== FGA (Fibrinogen alpha chain) in Homo sapiens (entries 1 to 226 of 453) ==

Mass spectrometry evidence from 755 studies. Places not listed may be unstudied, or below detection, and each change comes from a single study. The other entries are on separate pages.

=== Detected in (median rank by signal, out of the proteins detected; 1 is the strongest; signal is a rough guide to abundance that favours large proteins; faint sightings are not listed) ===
- pleura [rank 2 of 5500 (1 study)]
- decidua [rank 3 of 1900 (1 study)]
- skeletal muscle interstitial fluid [rank 2 of 380 (1 study)]
- platelets [rank 9 of 3100 (7 studies, 7 to 47)]
- blood platelets [rank 10 of 2600 (4 studies, 7 to 13)]
- ovarian carcinoma [rank 13 of 4400 (1 study)]
- metastatic pancreatic ductal adenocarcinoma tumor [rank 17 of 7000 (1 study)]
- placental villi [rank 12 of 3200 (1 study)]
- placental villi (Homo sapiens with Zika virus) [rank 14 of 3200 (1 study)]
- jaw bone [rank 4 of 190 (1 study)]
- adrenal medulla [rank 15 of 2400 (1 study)]
- bile [rank 14 of 2000 (2 studies, 13 to 15)]
- sonicate fluid [rank 14 of 1900 (2 studies, 4 to 23)]
- glioblastoma [rank 16 of 2000 (4 studies, 9 to 58)]
- kidney stone [rank 7 of 400 (1 study)]
- craniopharyngioma [rank 23 of 3600 (1 study)]
- spleen [rank 22 of 3200 (1 study)]
- vestibular schwannoma [rank 9 of 530 (1 study)]
- thrombus [rank 16 of 1800 (2 studies, 12 to 21)]
- mural thrombus [rank 18 of 1700 (1 study)]
- occipital artery [rank 28 of 4200 (1 study)]
- femoral artery [rank 31 of 3600 (1 study)]
- peripheral nerve [rank 11 of 450 (1 study)]
- medulloblastoma tumor [rank 48 of 8300 (1 study)]
- synovial membrane [rank 44 of 7000 (1 study)]
- aortic valve [rank 33 of 3800 (1 study)]
- subcutaneous adipose tissue [rank 35 of 3900 (3 studies, 27 to 56)]
- surgical drain fluid [rank 23 of 1700 (1 study)]
- carotid atherosclerotic plaque [rank 31 of 3000 (2 studies, 15 to 47)]
- exhaled breath condensate [rank 10 of 270 (1 study)]
- lymph node perfusate [rank 24 of 1500 (1 study)]
- skull bone marrow [rank 42 of 4300 (1 study)]
- blood plasma (Homo sapiens with Severe acute respiratory syndrome coronavirus 2) [rank 11 of 290 (1 study)]
- cord blood plasma [rank 8 of 150 (1 study)]
- oral squamous cell carcinoma [rank 46 of 4600 (1 study)]
- bronchoalveolar lavage fluid (Homo sapiens with Severe acute respiratory syndrome coronavirus 2) [rank 19 of 720 (1 study)]
- chorionic villi [rank 24 of 1100 (2 studies)]
- intervertebral disc (Homo sapiens with Mycobacterium tuberculosis) [rank 27 of 1400 (1 study)]
- blood plasma [rank 13 of 310 (81 studies, middle half 8 to 17)]
- liver metastasis [rank 63 of 7000 (1 study)]
- lymph [rank 12 of 250 (1 study)]
- follicular fluid [rank 18 of 590 (2 studies, 12 to 25)]
- metastatic tumor [rank 35 of 2100 (1 study)]
- head and neck squamous cell carcinoma tumor [rank 75 of 9200 (1 study)]
- abdominal aorta [rank 20 of 600 (1 study)]
- Burkitt lymphoma tumor [rank 57 of 4900 (1 study)]
- gingival crevicular fluid (Homo sapiens with microbial community) [rank 41 of 2500 (1 study)]
- exhaled breath condensate (Homo sapiens with Mycobacterium tuberculosis) [rank 13 of 240 (1 study)]
- olfactory mucosa [rank 49 of 3300 (1 study)]
- sural nerve [rank 26 of 920 (1 study)]
- skull [rank 56 of 4200 (2 studies, 26 to 87)]
- pancreatic stroma [rank 40 of 2000 (1 study)]
- blood [rank 28 of 950 (3 studies, 12 to 230)]
- pancreatic tumor [rank 66 of 5100 (4 studies, 26 to 75)]
- melanoma [rank 73 of 6100 (2 studies, 38 to 110)]
- mammary gland [rank 29 of 950 (1 study)]
- lung [rank 55 of 3100 (11 studies, middle half 35 to 92)]
- cerebral thrombus [rank 24 of 530 (1 study)]
- pancreatic neuroendocrine neoplasm [rank 89 of 7000 (1 study)]
- urinary bladder [rank 44 of 1600 (1 study)]
- kidney tubulointerstitium [rank 93 of 6800 (1 study)]
- wound fluid [rank 31 of 750 (1 study)]
- articular cartilage [rank 70 of 3800 (2 studies, 19 to 120)]
- uterine fluid [rank 58 of 2400 (1 study)]
- kidney perfusate [rank 21 of 310 (1 study)]
- temporal artery [rank 77 of 4200 (1 study)]
- mitral valve [rank 52 of 1900 (2 studies, 46 to 58)]
- oral squamous cell carcinoma tissue [rank 51 of 1700 (1 study)]
- liver spheroids [rank 76 of 3700 (2 studies, 19 to 130)]
- nasal secretions [rank 47 of 1400 (1 study)]
- ovarian tumor [rank 110 of 7300 (3 studies, 52 to 260)]
- glomerulus [rank 52 of 1600 (6 studies, 41 to 100)]
- drain fluid [rank 50 of 1500 (1 study)]
- visceral adipose tissue [rank 62 of 2300 (3 studies, 33 to 1000)]
- synovial fluid [rank 24 of 310 (3 studies, 18 to 28)]
- breast [rank 65 of 2300 (6 studies, 28 to 85)]
- colon submucosa/wall [rank 75 of 3000 (1 study)]
- adrenal gland [rank 110 of 6300 (3 studies, 100 to 180)]
- pancreatic tumor stroma [rank 62 of 1900 (1 study)]
- tumor [rank 110 of 6200 (1 study)]
- dermis [rank 64 of 1800 (2 studies, 49 to 79)]
- medulloblastoma [rank 130 of 7700 (2 studies, 42 to 230)]
- left atrial appendage [rank 74 of 2200 (1 study)]
- intervertebral disc [rank 44 of 750 (2 studies, 43 to 44)]
- seroma fluid [rank 23 of 210 (1 study)]
- tumor interstitial fluid [rank 60 of 1400 (2 studies, 59 to 62)]
- pelvis bone marrow [rank 120 of 5500 (1 study)]
- trigeminal ganglion [rank 79 of 2300 (1 study)]
- thoracic aorta [rank 140 of 6800 (1 study)]
- tonsil [rank 100 of 3600 (2 studies, 64 to 140)]
- thyroid gland [rank 110 of 4000 (3 studies, 73 to 550)]
- right atrium [rank 120 of 5200 (2 studies, 99 to 150)]
- coronary artery [rank 51 of 880 (1 study)]
- articular cartilage superficial zone [rank 19 of 120 (1 study)]
- white blood cells [rank 82 of 2100 (2 studies, 59 to 110)]
- glioblastoma tumor [rank 100 of 3100 (1 study)]
- cerebrospinal fluid (Homo sapiens with Streptococcus pneumoniae) [rank 23 of 160 (1 study)]
- skin [rank 82 of 2000 (15 studies, middle half 64 to 140)]
- paraganglioma [rank 110 of 3500 (1 study)]
- pelvis [rank 140 of 5400 (1 study)]
- breast tumor [rank 100 of 3100 (8 studies, middle half 66 to 190)]
- colon [rank 99 of 2700 (11 studies, middle half 59 to 210)]
- ovary [rank 91 of 2300 (1 study)]
- thyroid [rank 86 of 1900 (3 studies, 52 to 99)]
- vertebral bone [rank 37 of 360 (1 study)]
- carotid artery [rank 69 of 1200 (2 studies, 48 to 90)]
- gingiva [rank 75 of 1400 (1 study)]
- nasal mucosa [rank 98 of 2400 (2 studies, 89 to 110)]
- vertebra [rank 150 of 5700 (1 study)]
- brain [rank 120 of 3900 (4 studies, 77 to 410)]
- kidney cortex [rank 140 of 4600 (2 studies, 100 to 180)]
- epithelium overlying fibroblastic foci [rank 100 of 2500 (1 study)]
- vertebra bone marrow [rank 160 of 5400 (1 study)]
- left atrium [rank 160 of 5300 (1 study)]
- anus [rank 110 of 2600 (1 study)]
- ocular surface [rank 87 of 1600 (1 study)]
- mature scar [rank 82 of 1400 (1 study)]
- bronchoalveolar lavage fluid [rank 94 of 1800 (5 studies, 22 to 180)]
- melanoma tumor [rank 120 of 2700 (1 study)]
- infrarenal aorta [rank 110 of 2300 (1 study)]
- liver microtissues [rank 81 of 1300 (1 study)]
- gingival crevicular fluid [rank 67 of 880 (1 study)]
- fibroblastic foci [rank 100 of 2000 (2 studies, 98 to 110)]
- colon mucosa [rank 140 of 3700 (4 studies, 110 to 210)]
- peritoneum [rank 42 of 320 (1 study)]
- colorectal tumor [rank 150 of 4000 (5 studies, 82 to 240)]
- urine [rank 62 of 670 (17 studies, middle half 49 to 81)]
- vertebral bone marrow [rank 67 of 760 (1 study)]
- lung tumor [rank 170 of 4700 (5 studies, 15 to 440)]
- hepatocyte spheroids [rank 150 of 3200 (3 studies, 55 to 370)]
- lymph node [rank 120 of 2000 (1 study)]
- tear fluid [rank 130 of 2400 (7 studies, 73 to 280)]
- cerebrospinal fluid [rank 72 of 680 (34 studies, middle half 40 to 87)]
- platelet-rich fibrin [rank 37 of 180 (1 study)]
- appendix [rank 120 of 2000 (1 study)]
- ileum [rank 170 of 3500 (1 study)]
- amniotic fluid [rank 120 of 1700 (2 studies, 37 to 200)]
- lung alveoli [rank 120 of 1700 (1 study)]
- exocrine pancreas parenchyma [rank 150 of 2500 (1 study)]
- kidney [rank 160 of 2700 (10 studies, middle half 76 to 430)]
- chorionic villus [rank 82 of 680 (1 study)]
- high-grade glioma [rank 190 of 3500 (2 studies, 37 to 340)]
- CD34+ bone marrow cells [rank 210 of 4100 (1 study)]
- glomeruli [rank 92 of 790 (5 studies, 33 to 180)]
- meninges [rank 170 of 2800 (2 studies, 54 to 290)]
- CA1 region of hippocampus [rank 240 of 5300 (1 study)]
- seminal vesicle [rank 140 of 1800 (1 study)]
- muscle-tendon tissue [rank 190 of 3000 (1 study)]
- jejunum [rank 44 of 160 (1 study)]
- alveoli [rank 130 of 1400 (1 study)]
- red blood cells [rank 79 of 520 (4 studies, 27 to 220)]
- dermal interstitial fluid [rank 120 of 1300 (1 study)]
- right atrial appendage [rank 220 of 3900 (1 study)]
- kidney tubules [rank 250 of 5000 (1 study)]
- cerebral arteries [rank 74 of 430 (1 study)]
- amnion [rank 160 of 2100 (1 study)]
- anterior lens capsule [rank 270 of 5500 (1 study)]
- meningioma [rank 120 of 1100 (3 studies, 32 to 960)]
- upper respiratory tract swabs (Homo sapiens with Severe acute respiratory syndrome coronavirus 2) [rank 130 of 1200 (1 study)]
- feces [rank 95 of 610 (1 study)]
- liver [rank 270 of 4700 (21 studies, middle half 190 to 330)]
- prostate [rank 210 of 2500 (5 studies, 99 to 3000)]
- saliva (microbial community with Homo sapiens) [rank 150 of 1200 (2 studies, 140 to 150)]
- colorectal adenoma [rank 310 of 5200 (2 studies, 210 to 410)]
- pancreatic tumor epithelium [rank 240 of 3200 (1 study)]
- esophagus [rank 230 of 2800 (6 studies, 28 to 750)]
- outer annulus fibrosus [rank 170 of 1500 (1 study)]
- breast milk [rank 76 of 270 (2 studies, 10 to 140)]
- umbilical artery [rank 100 of 500 (1 study)]
- arterial media [rank 120 of 670 (1 study)]
- vitreous humor [rank 120 of 600 (4 studies, 63 to 220)]
- proximal colon [rank 200 of 1600 (1 study)]
- blood serum [rank 91 of 320 (31 studies, middle half 68 to 140)]
- bile duct [rank 270 of 2800 (2 studies, 35 to 500)]
- perirhinal cortex [rank 370 of 4900 (1 study)]
- pancreas [rank 350 of 4400 (4 studies, 290 to 2900)]
- distal colon [rank 210 of 1600 (1 study)]
- myocardium [rank 280 of 2800 (1 study)]
- aqueous humor [rank 150 of 740 (6 studies, 50 to 210)]
- feces (microbial community with Homo sapiens) [rank 220 of 1600 (1 study)]
- bone marrow plasma cells [rank 380 of 4400 (2 studies)]
- breast lobules [rank 170 of 900 (1 study)]
- brain capillary [rank 120 of 390 (1 study)]
- heart left ventricle [rank 330 of 3100 (5 studies, 96 to 520)]
- hippocampus [rank 390 of 4200 (3 studies, 380 to 830)]
- saliva [rank 170 of 740 (13 studies, middle half 140 to 210)]
- left ventricle [rank 440 of 5000 (5 studies, 280 to 600)]
- type 2 skeletal muscle fibers [rank 270 of 1900 (1 study)]
- intracranial artery [rank 130 of 420 (1 study)]
- dorsolateral prefrontal cortex [rank 350 of 2800 (1 study)]
- white matter [rank 340 of 2600 (5 studies, 280 to 1400)]
- esophageal epithelium [rank 330 of 2500 (1 study)]
- motor cortex [rank 370 of 3000 (1 study)]
- vagina (microbial community with Homo sapiens) [rank 160 of 520 (1 study)]
- heart [rank 360 of 2800 (5 studies, 130 to 670)]
- type 1 skeletal muscle fibers [rank 310 of 1900 (1 study)]
- right ventricle myocardium [rank 360 of 2600 (1 study)]
- entorhinal cortex [rank 500 of 4800 (1 study)]
- cervix [rank 160 of 460 (1 study)]
- inner foreskin [rank 180 of 580 (1 study)]
- skeletal muscle [rank 350 of 2100 (17 studies, middle half 240 to 560)]
- tear fluid and conjunctival cells [rank 250 of 1100 (1 study)]
- ascending colon [rank 370 of 2300 (1 study)]
- iris [rank 410 of 2800 (1 study)]
- soleus muscle [rank 530 of 4700 (2 studies, 390 to 680)]
- terminal ileum [rank 310 of 1500 (1 study)]
- ileal surface epithelium [rank 260 of 1100 (1 study)]
- outer foreskin [rank 200 of 600 (1 study)]
- rectal cancer [rank 540 of 4000 (1 study)]
- premotor cortex [rank 520 of 3700 (1 study)]
- cardiac organoids [rank 550 of 3900 (1 study)]
- sputum [rank 330 of 1400 (4 studies, 130 to 500)]
- brainstem [rank 570 of 4000 (1 study)]
- intermediate monocytes [rank 580 of 4100 (1 study)]
- primary hepatocytes [rank 660 of 5400 (2 studies, 590 to 730)]
- hepatocytes [rank 540 of 3500 (7 studies, 120 to 870)]
- lung adenocarcinoma [rank 660 of 4800 (2 studies, 210 to 1100)]
- honeycomb cyst airway [rank 570 of 3500 (1 study)]
- olfactory bulb [rank 540 of 3000 (2 studies, 450 to 640)]
- cerebellum [rank 620 of 3700 (5 studies, 370 to 1700)]
- left ventricle myocardium [rank 540 of 2700 (2 studies, 480 to 600)]
- cerebellar cortex [rank 400 of 1500 (1 study)]
- duodenum [rank 380 of 1300 (2 studies, 300 to 460)]
- dental plaque (microbial community with Homo sapiens) [rank 520 of 2500 (1 study)]
- jejunal mucosa [rank 870 of 6400 (1 study)]
- tubulointerstitium [rank 390 of 1300 (1 study)]